# Oryza sativa OJ1118_G09.114 – Blue copper-binding protein-like

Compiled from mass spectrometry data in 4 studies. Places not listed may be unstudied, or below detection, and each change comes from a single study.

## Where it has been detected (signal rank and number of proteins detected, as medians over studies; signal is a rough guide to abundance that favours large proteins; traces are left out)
- seedling; no. 890 of 4200 (1 study)
- seed; no. 1200 of 6000 (1 study)
- leaf; no. 4100 of 7800 (3 studies, 1500 to 4300)